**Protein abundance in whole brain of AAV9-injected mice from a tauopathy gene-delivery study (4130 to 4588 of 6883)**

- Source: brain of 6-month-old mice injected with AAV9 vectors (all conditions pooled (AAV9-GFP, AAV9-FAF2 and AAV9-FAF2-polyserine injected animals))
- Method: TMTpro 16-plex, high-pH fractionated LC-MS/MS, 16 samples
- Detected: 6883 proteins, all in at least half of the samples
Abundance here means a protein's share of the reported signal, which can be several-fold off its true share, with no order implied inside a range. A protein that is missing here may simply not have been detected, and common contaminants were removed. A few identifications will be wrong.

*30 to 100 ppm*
Symbol,Name
Abca3,Phospholipid-transporting ATPase ABCA3
Abca7,ATP-binding cassette sub-family A member 7
Abcb9,ABC-type oligopeptide transporter ABCB9
Abhd17b,Alpha/beta hydrolase domain-containing protein 17B
Abracl,Costars family protein ABRACL
Ahsg,Alpha-2-HS-glycoprotein
Akap8,A-kinase anchor protein 8
Akt1s1,Proline-rich AKT1 substrate 1
Akt2,RAC-beta serine/threonine-protein kinase
Amfr,E3 ubiquitin-protein ligase AMFR
Anapc7,Anaphase-promoting complex subunit 7
Ap1s1,AP-1 complex subunit sigma-1A
Ap1s2,AP-1 complex subunit sigma-2
Aprt,Adenine phosphoribosyltransferase
Aqr,RNA helicase aquarius
Arfip1,Arfaptin-1
Arhgef1,Rho guanine nucleotide exchange factor 1
Arhgef10l,Rho guanine nucleotide exchange factor 10-like protein
Arhgef17,Rho guanine nucleotide exchange factor 17
Arih2,E3 ubiquitin-protein ligase ARIH2
Arl6,ADP-ribosylation factor-like protein 6
Asic1,Acid-sensing ion channel 1
Atf2,Cyclic AMP-dependent transcription factor ATF-2
Avp,Vasopressin-neurophysin 2-copeptin
B2m,Beta-2-microglobulin
Bag4,BAG family molecular chaperone regulator 4
Bcl2l1,Bcl-2-like protein 1
Bcl7b,B-cell CLL/lymphoma 7 protein family member B
Borcs5,BLOC-1-related complex subunit 5
Bptf,Bromodomain PHD finger transcription factor
C1qa,Complement C1q subcomponent subunit A
C4b,Complement C4-B
Cacng3,Voltage-dependent calcium channel gamma-3 subunit
Capn7,Calpain-7
Carhsp1,Calcium-regulated heat stable protein 1
Cbln3,Cerebellin-3
Cbln4,Cerebellin-4
Ccdc25,Coiled-coil domain-containing protein 25
Ccdc43,Coiled-coil domain-containing protein 43
Ccny,Cyclin-Y
Cd44,CD44 antigen
Cdk17,Cyclin-dependent kinase 17
Cdk5r2,Cyclin-dependent kinase 5 activator 2
Cdr2l,Cerebellar degeneration-related protein 2-like
Clcn7,H(+)/Cl(-) exchange transporter 7
Clec16a,Protein CLEC16A
Clic1,Chloride intracellular channel protein 1
Cnot2,CCR4-NOT transcription complex subunit 2
Cntfr,Ciliary neurotrophic factor receptor subunit alpha
Col12a1,Collagen alpha-1(XII) chain
Col1a1,Collagen alpha-1(I) chain
Commd5,COMM domain-containing protein 5
Cpsf2,Cleavage and polyadenylation specificity factor subunit 2
Crot,Peroxisomal carnitine O-octanoyltransferase
Ctdp1,RNA polymerase II subunit A C-terminal domain phosphatase
Cth,Cystathionine gamma-lyase
Ctsz,Cathepsin Z
Cutc,Copper homeostasis protein cutC homolog
Cyp2j6,Cytochrome P450 2J6
D17h6s53e,Uncharacterized protein C6orf47 homolog
D8Ertd738e,Leydig cell tumor 10 kDa protein homolog
Dennd4b,DENN domain-containing protein 4B
Desi1,Desumoylating isopeptidase 1
Dhcr7,7-dehydrocholesterol reductase
Dnajc27,DnaJ homolog subfamily C member 27
Dpm1,Dolichol-phosphate mannosyltransferase subunit 1
Dtx3,Probable E3 ubiquitin-protein ligase DTX3
Dynlt3,Dynein light chain Tctex-type 3
Ebna1bp2,Probable rRNA-processing protein EBP2
Efnb1,Ephrin-B1
Eif4e2,Eukaryotic translation initiation factor 4E type 2
Eif6,Eukaryotic translation initiation factor 6
Etnk1,Ethanolamine kinase 1
Fads2,Acyl-CoA 6-desaturase
Fam185a,Protein FAM185A
Fbxl15,F-box/LRR-repeat protein 15
Fbxo21,F-box only protein 21
Fbxw11/Btrc,F-box/WD repeat-containing protein 11
Fkbp15,FK506-binding protein 15
Flnc,Filamin-C
Foxred1,FAD-dependent oxidoreductase domain-containing protein 1
Fundc2,FUN14 domain-containing protein 2
Galt,Galactose-1-phosphate uridylyltransferase
Garnl3,GTPase-activating Rap/Ran-GAP domain-like protein 3
Gba1,Lysosomal acid glucosylceramidase
Gdap2,Ganglioside-induced differentiation-associated protein 2
Gdpgp1,GDP-D-glucose phosphorylase 1
Gfod1,Glucose-fructose oxidoreductase domain-containing protein 1
Gh1,Somatotropin
Gid8,Glucose-induced degradation protein 8 homolog
Glrx2,"Glutaredoxin-2, mitochondrial"
Golph3,Golgi phosphoprotein 3
Gosr1,Golgi SNAP receptor complex member 1
Gpaa1,GPI-anchor transamidase component GPAA1
Grin2d,"Glutamate receptor ionotropic, NMDA 2D"
Grm8,Metabotropic glutamate receptor 8
Gtf3c2,General transcription factor 3C polypeptide 2
Hacd2,Very-long-chain (3R)-3-hydroxyacyl-CoA dehydratase 2
Hacl1,2-hydroxyacyl-CoA lyase 1
Hdac4,Histone deacetylase 4
Herc2,E3 ubiquitin-protein ligase HERC2
Hlcs,Biotin--protein ligase
Hmbs,Porphobilinogen deaminase
Hsd17b7,3-keto-steroid reductase/17-beta-hydroxysteroid dehydrogenase 7
Htatip2,Protein HTATIP2
Ift22,Intraflagellar transport protein 22 homolog
Ift74,Intraflagellar transport protein 74 homolog
Ikbkg,NF-kappa-B essential modulator
Insr,Insulin receptor
Itga3,Integrin alpha-3
Jakmip2,Janus kinase and microtubule interacting protein 2
Jpt1,Jupiter microtubule associated homolog 1
Kcna4,Potassium voltage-gated channel subfamily A member 4
Kcnab3,Voltage-gated potassium channel subunit beta-3
Kcnip1,A-type potassium channel modulatory protein KCNIP1
Kiaa0319l,Dyslexia-associated protein KIAA0319-like protein
Lamp2,Lysosome-associated membrane glycoprotein 2
Lamp5,Lysosome-associated membrane glycoprotein 5
Larp4b,La-related protein 4B
Larp7,La-related protein 7
Lbr,Delta(14)-sterol reductase LBR
Lgi4,Leucine-rich repeat LGI family member 4
Lmcd1,LIM and cysteine-rich domains protein 1
Lmtk2,Serine/threonine-protein kinase LMTK2
Lrrtm1,Leucine-rich repeat transmembrane neuronal protein 1
Lsm6,U6 snRNA-associated Sm-like protein LSm6
Maea,E3 ubiquitin-protein transferase MAEA
Mapk14,Mitogen-activated protein kinase 14
Mapk8,Mitogen-activated protein kinase 8
Mapk8ip1,C-Jun-amino-terminal kinase-interacting protein 1
Mapkapk2,MAP kinase-activated protein kinase 2
Mbd3,Methyl-CpG-binding domain protein 3
Med30,Mediator of RNA polymerase II transcription subunit 30
Megf9,Multiple epidermal growth factor-like domains protein 9
Mib1,E3 ubiquitin-protein ligase MIB1
Mindy1,Ubiquitin carboxyl-terminal hydrolase MINDY-1
Mrpl43,Large ribosomal subunit protein mL43
Mrpl47,Large ribosomal subunit protein uL29m
Mrpl51,Large ribosomal subunit protein mL51
Mt1,Metallothionein 1
Mt3,Metallothionein-3
Myl6b,Myosin light chain 6B
Nap1l1,Nucleosome assembly protein 1-like 1
Naprt,Nicotinate phosphoribosyltransferase
Nat14,Probable N-acetyltransferase 14
Nat8l,N-acetylaspartate synthetase
Nol3,Nucleolar protein 3
Nptx2,Neuronal pentraxin-2
Nsdhl,"Sterol-4-alpha-carboxylate 3-dehydrogenase, decarboxylating"
Nsmf,NMDA receptor synaptonuclear signaling and neuronal migration factor
Ntng1,Netrin-G1
Ntng2,Netrin-G2
Nudt16l1,Tudor-interacting repair regulator protein
Nup50,Nuclear pore complex protein Nup50
Nup54,Nuclear pore complex protein Nup54
Nup85,Nuclear pore complex protein Nup85
Olfm1,Noelin
Ostf1,Osteoclast-stimulating factor 1
Parva,Alpha-parvin
Patj,InaD-like protein
Pcdh19,Protocadherin-19
Pcdhgc5,Protocadherin gamma-C5
Pcif1,mRNA (2'-O-methyladenosine-N(6)-)-methyltransferase
Pcmtd1,Protein-L-isoaspartate O-methyltransferase domain-containing protein 1
Pdcl3,Phosducin-like protein 3
Pef1,Peflin
Pelo,Protein pelota homolog
Pelp1,"Proline-, glutamic acid- and leucine-rich protein 1"
Phactr2,Phosphatase and actin regulator
Phospho1,Phosphoethanolamine/phosphocholine phosphatase
Pip5k1a,Phosphatidylinositol 4-phosphate 5-kinase type-1 alpha
Plekhg1,"Pleckstrin homology domain containing, family G (with RhoGef domain) member 1"
Plgrkt,Plasminogen receptor (KT)
Pon2,Serum paraoxonase/arylesterase 2
Ppm1l,Protein phosphatase 1L
Ppp2r3a,3222402P14Rik protein
Ppp4c,Serine/threonine-protein phosphatase 4 catalytic subunit
Ppp4r4,Serine/threonine-protein phosphatase 4 regulatory subunit 4
Ppp6r1,Serine/threonine-protein phosphatase 6 regulatory subunit 1
Prkci,Protein kinase C iota type
Prkrip1,PRKR-interacting protein 1
Prom1,Prominin-1
Prps2,Ribose-phosphate pyrophosphokinase 2
Prune2,Protein prune homolog 2
Psmg1,Proteasome assembly chaperone 1
Psmg2,Proteasome assembly chaperone 2
Ptp4a2,Protein tyrosine phosphatase type IVA 2
Ptprj,Receptor-type tyrosine-protein phosphatase eta
Ptrh2,"Peptidyl-tRNA hydrolase 2, mitochondrial"
Purg,Purine-rich element-binding protein gamma
Rab2b,Ras-related protein Rab-2B
Rab30,Ras-related protein Rab-30
Rab37,Ras-related protein Rab-37
Rabif,Guanine nucleotide exchange factor MSS4
Rac3,Ras-related C3 botulinum toxin substrate 3
Rad21,Double-strand-break repair protein rad21 homolog
Rapgef1,CRK SH3-binding GNRP
Rasa2,Ras GTPase-activating protein 2
Rdh13,Retinol dehydrogenase 13
Rgs20,Regulator of G-protein signaling 20
Rgs7bp,Regulator of G-protein signaling 7-binding protein
Rhof,Rho-related GTP-binding protein RhoF
Rmdn2,Regulator of microtubule dynamics protein 2
Rmnd1,Required for meiotic nuclear division protein 1 homolog
Rnf31,E3 ubiquitin-protein ligase RNF31
Robo2,Roundabout homolog 2
Rpgr,X-linked retinitis pigmentosa GTPase regulator
Rps6kb1,Ribosomal protein S6 kinase beta-1
Rtkn,Rhotekin
Rufy2,RUN and FYVE domain-containing protein 2
Rwdd2a,RWD domain-containing protein 2A
Safb2,Scaffold attachment factor B2
Samd14,Sterile alpha motif domain-containing protein 14
Sar1b,Small COPII coat GTPase SAR1B
Sbf2,Myotubularin-related protein 13
Sbno1,Protein strawberry notch homolog 1
Sdhc,"Succinate dehydrogenase cytochrome b560 subunit, mitochondrial"
Sh3bgrl,Adapter Sh3bgrl
Shisa7,Protein shisa-7
Slc22a4,Solute carrier family 22 member 4
Slc35g2,Solute carrier family 35 member G2
Slc38a2,Sodium-coupled neutral amino acid symporter 2
Slc7a1,High affinity cationic amino acid transporter 1
Snrpg,Small nuclear ribonucleoprotein G
Snx17,Sorting nexin-17
Snx7,Sorting nexin-7
Sorcs3,VPS10 domain-containing receptor SorCS3
Sparc,SPARC
Sqstm1,Sequestosome-1
Sra1,Steroid receptor RNA activator 1
Srp9,Signal recognition particle 9 kDa protein
Steap3,Metalloreductase STEAP3
Stim2,Stromal interaction molecule 2
Stom,Stomatin
Stx17,Syntaxin-17
Stx5,Syntaxin-5
Susd2,Sushi domain-containing protein 2
Tbc1d22b,"TBC1 domain family, member 22B"
Thoc5,THO complex subunit 5 homolog
Tma7,Translation machinery-associated protein 7
Tmod3,Tropomodulin-3
Tpp1,Tripeptidyl-peptidase 1
Trim33,E3 ubiquitin-protein ligase TRIM33
Trmt10c,tRNA methyltransferase 10 homolog C
Tubal3,Tubulin alpha chain-like 3
Txndc9,Thioredoxin domain-containing protein 9
Ubxn2b,UBX domain-containing protein 2B
Uprt,Uracil phosphoribosyltransferase homolog
Uqcc1,Ubiquinol-cytochrome c reductase complex assembly factor 1
Use1,Vesicle transport protein USE1
Vasp,Vasodilator-stimulated phosphoprotein
Washc1,WASH complex subunit 1
Wdr54,WD repeat-containing protein 54
Wdr77,Methylosome protein WDR77
Wwp1,NEDD4-like E3 ubiquitin-protein ligase WWP1
Xkr4,XK-related protein 4
Xpnpep3,Xaa-Pro aminopeptidase 3
Ythdc2,3'-5' RNA helicase YTHDC2
Zfr2,Zinc finger RNA binding protein 2
Znf326,DBIRD complex subunit ZNF326
Znf598,E3 ubiquitin-protein ligase ZNF598

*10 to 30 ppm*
Symbol,Protein
Abcc4,ATP-binding cassette sub-family C member 4
Abhd3,Phospholipase ABHD3
Acad12,"Acyl-Coenzyme A dehydrogenase family, member 12"
Acbd5,Acyl-CoA-binding domain-containing protein 5
Adcyap1r1,Adenylate cyclase activating polypeptide 1 receptor 1
Ahsa2,Activator of 90 kDa heat shock protein ATPase homolog 2
Ankrd34a,Ankyrin repeat domain 34A
Ankrd34b,Ankyrin repeat domain-containing protein 34B
Ankrd46,Ankyrin repeat domain-containing protein 46
Ap3s2,AP-3 complex subunit sigma-2
Arhgef18,Rho guanine nucleotide exchange factor 18
Arl15,ADP-ribosylation factor-like protein 15
Armcx3,Armadillo repeat-containing X-linked protein 3
Atg4c,Cysteine protease ATG4C
Babam1,BRISC and BRCA1-A complex member 1
Bag1,BAG family molecular chaperone regulator 1
Bbs7,BBSome complex member BBS7
Bgn,Biglycan
Bltp3a,Bridge-like lipid transfer protein family member 3A
Bmerb1,bMERB domain-containing protein 1
Brcc3,Lys-63-specific deubiquitinase BRCC36
Bri3bp,BRI3-binding protein
Bzw2,eIF5-mimic protein 1
C2cd2,C2 domain-containing protein 2
Ccdc141,Coiled-coil domain-containing protein 141
Cdh8,Cadherin-8
Celf4,CUGBP Elav-like family member 4
Cep41,Centrosomal protein of 41 kDa
Cers2,Ceramide synthase 2
Cfap20,Cilia- and flagella-associated protein 20
Chat,Choline O-acetyltransferase
Clcn4,H(+)/Cl(-) exchange transporter 4
Cnpy2,Protein canopy homolog 2
Cnpy3,Protein canopy homolog 3
Col4a1,Collagen alpha-1(IV) chain
Col6a2,Collagen alpha-2(VI) chain
Cplx3,Complexin-3
Cpsf1,Cleavage and polyadenylation specificity factor subunit 1
Cpsf6,Cleavage and polyadenylation specificity factor subunit 6
Csnk1d,Casein kinase I isoform delta
Ctbp2,C-terminal-binding protein 2
Dis3,Exosome complex exonuclease RRP44
Dnajc9,DnaJ homolog subfamily C member 9
Dnlz,DNL-type zinc finger protein
Dock11,Dedicator of cytokinesis protein 11
Dusp19,Dual specificity protein phosphatase 19
Dym,Dymeclin
Eef1e1,Eukaryotic translation elongation factor 1 epsilon-1
Ehd2,EH domain-containing protein 2
Elapor2,Endosome/lysosome-associated apoptosis and autophagy regulator family member 2
Eny2,Transcription and mRNA export factor ENY2
Ephb3,Ephrin type-B receptor 3
Extl2,Exostosin-like 2
Fam81a,Protein FAM81A
Fat1,FAT atypical cadherin 1
Fhip2a,FHF complex subunit HOOK interacting protein 2A
Fndc3a,Fibronectin type-III domain-containing protein 3A
Frmd5,FERM domain-containing protein 5
Frrs1l,DOMON domain-containing protein FRRS1L
Fxyd7,FXYD domain-containing ion transport regulator 7
Fyco1,FYVE and coiled-coil domain-containing protein 1
G3bp1,Ras GTPase-activating protein-binding protein 1
Gab1,GRB2-associated-binding protein 1
Gabra6,Gamma-aminobutyric acid receptor subunit alpha-6
Gigyf1,GRB10-interacting GYF protein 1
Glrb,Glycine receptor subunit beta
Gng10,Guanine nucleotide-binding protein G(I)/G(S)/G(O) subunit gamma-10
Gosr2,Golgi SNAP receptor complex member 2
Gpkow,G-patch domain and KOW motifs-containing protein
Gprasp2,G-protein coupled receptor-associated sorting protein 2
Grik2,"Glutamate receptor ionotropic, kainate 2"
Grsf1,G-rich sequence factor 1
Gtf2f1,General transcription factor IIF subunit 1
Gtf3c4,General transcription factor 3C polypeptide 4
Ift122,Intraflagellar transport protein 122 homolog
Igbp1,Immunoglobulin-binding protein 1
Igsf11,Immunoglobulin superfamily member 11
Ints1,Integrator complex subunit 1
Ints3,Integrator complex subunit 3
Itfg1,T-cell immunomodulatory protein
Itfg2,KICSTOR complex protein ITFG2
Itgam,Integrin alpha-M
Itih4,"Inter alpha-trypsin inhibitor, heavy chain 4"
Kcnab1,Voltage-gated potassium channel subunit beta-1
Kcnc2,Voltage-gated potassium channel KCNC2
Kcnj3,G protein-activated inward rectifier potassium channel 1
Lamtor2,Ragulator complex protein LAMTOR2
Lsm2,U6 snRNA-associated Sm-like protein LSm2
Lum,Lumican
Luzp2,Leucine zipper protein 2
Magt1,Dolichyl-diphosphooligosaccharide--protein glycosyltransferase subunit MAGT1
Man1b1,"Endoplasmic reticulum mannosyl-oligosaccharide 1,2-alpha-mannosidase"
Map4k2,Mitogen-activated protein kinase kinase kinase kinase 2
Mapk9,Mitogen-activated protein kinase 9
Mast3,Microtubule-associated serine/threonine-protein kinase 3
Maz,Myc-associated zinc finger protein
Mcf2l,Guanine nucleotide exchange factor DBS
Mef2d,Myocyte-specific enhancer factor 2D
Mertk,Tyrosine-protein kinase Mer
Mettl13,eEF1A lysine and N-terminal methyltransferase
Mix23,Protein MIX23
Mocs2,Molybdopterin synthase sulfur carrier subunit
Mospd2,Motile sperm domain-containing protein 2
Mrpl20,Large ribosomal subunit protein bL20m
Mrpl24,Large ribosomal subunit protein uL24m
Mrpl27,Large ribosomal subunit protein bL27m
Mrpl49,Large ribosomal subunit protein mL49
Mrpl50,Large ribosomal subunit protein mL50
Mrpl58,Large ribosomal subunit protein mL62
Mrps17,Small ribosomal subunit protein uS17m
Mrto4,mRNA turnover protein 4 homolog
Mterf2,"Transcription termination factor 2, mitochondrial"
Mtm1,Myotubularin
Myo9a,Unconventional myosin-IXa
Naa12,N-terminal amino-acid N(alpha)-acetyltransferase NatA
Napepld,N-acyl-phosphatidylethanolamine-hydrolyzing phospholipase D
Nat10,RNA cytidine acetyltransferase
Nkrf,NF-kappa-B-repressing factor
Nop2,28S rRNA (cytosine-C(5))-methyltransferase
Nrip3,Nuclear receptor-interacting protein 3
Nudt4,Diphosphoinositol polyphosphate phosphohydrolase 2
Osbpl10,Oxysterol-binding protein-related protein 10
Otud6b,Deubiquitinase OTUD6B
Pde4dip,Myomegalin
Pex5,Peroxisomal targeting signal 1 receptor
Phf3,PHD finger protein 3
Plcxd3,PI-PLC X domain-containing protein 3
Plxnd1,Plexin-D1
Polb,DNA polymerase beta
Polr2h,"DNA-directed RNA polymerases I, II, and III subunit RPABC3"
Ppp1r14a,Protein phosphatase 1 regulatory subunit 14A
Prkag2,5'-AMP-activated protein kinase subunit gamma-2
Prkg2,cGMP-dependent protein kinase 2
Prrt1,Proline-rich transmembrane protein 1
Psmd10,26S proteasome non-ATPase regulatory subunit 10
Ptdss2,Phosphatidylserine synthase 2
Ptpn1,Tyrosine-protein phosphatase non-receptor type 1
Ptprm,Receptor-type tyrosine-protein phosphatase mu
Ptprt,Receptor-type tyrosine-protein phosphatase T
Ptrhd1,Putative peptidyl-tRNA hydrolase PTRHD1
Q8VE95,UPF0598 protein C8orf82 homolog
Q9CWU4,UPF0690 protein C1orf52 homolog
R3hdm2,R3H domain-containing protein 2
Rab15,Ras-related protein Rab-15
Rab9b,Ras-related protein Rab-9B
Rap2a,Ras-related protein Rap-2a
Rbm12,RNA-binding protein 12
Rbm22,Pre-mRNA-splicing factor RBM22
Rdh12,Retinol dehydrogenase 12
Rint1,RAD50-interacting protein 1
Rlbp1,Retinaldehyde-binding protein 1
Rmc1,Regulator of MON1-CCZ1 complex
Rnf114,E3 ubiquitin-protein ligase RNF114
Rsf1,Remodeling and spacing factor 1
Rsl1d1,Ribosomal L1 domain-containing protein 1
Rwdd1,RWD domain-containing protein 1
Scamp4,Secretory carrier-associated membrane protein 4
Sfr1,Swi5-dependent recombination DNA repair protein 1 homolog
Sgpp1,Sphingosine-1-phosphate phosphatase 1
Shd,SH2 domain-containing adapter protein D
Sin3a,Paired amphipathic helix protein Sin3a
Sipa1l2,Signal-induced proliferation-associated 1-like protein 2
Slc39a7,Zinc transporter SLC39A7
Slc5a3,Sodium/myo-inositol cotransporter
Slc6a7,Sodium-dependent proline transporter
Smarcd1,SWI/SNF-related matrix-associated actin-dependent regulator of chromatin subfamily D member 1
Smndc1,Survival of motor neuron-related-splicing factor 30
Snrpd1,Small nuclear ribonucleoprotein Sm D1
Snx14,Sorting nexin-14
Snx15,Sorting nexin-15
Snx18,Sorting nexin-18
Spryd7,SPRY domain-containing protein 7
Sst,Somatostatin
Tdrd3,Tudor domain-containing protein 3
Tecpr2,Tectonin beta-propeller repeat containing 2
Tgoln1/Tgoln2,Trans-Golgi network integral membrane protein 1
Tiam2,Rho guanine nucleotide exchange factor TIAM2
Timp2,Metalloproteinase inhibitor 2
Tmem132e,Transmembrane protein 132E
Tmem9,Proton-transporting V-type ATPase complex assembly regulator TMEM9
Tnfrsf21,Tumor necrosis factor receptor superfamily member 21
Tns2,Tensin-2
Tns3,Tensin-3
Tomm40l,Mitochondrial import receptor subunit TOM40B
Triap1,TP53-regulated inhibitor of apoptosis 1
Trrap,Transformation/transcription domain-associated protein
Trub1,Pseudouridylate synthase TRUB1
Ttl,Tubulin--tyrosine ligase
Txndc17,Thioredoxin domain-containing protein 17
Uap1,UDP-N-acetylhexosamine pyrophosphorylase
Ubqln4,Ubiquilin-4
Vamp4,Vesicle-associated membrane protein 4
Wdr6,tRNA (34-2'-O)-methyltransferase regulator WDR6
Xab2,Pre-mRNA-splicing factor SYF1
Xpr1,Solute carrier family 53 member 1
Zfand6,AN1-type zinc finger protein 6
Znf330,Zinc finger protein 330
Zpr1,Zinc finger protein ZPR1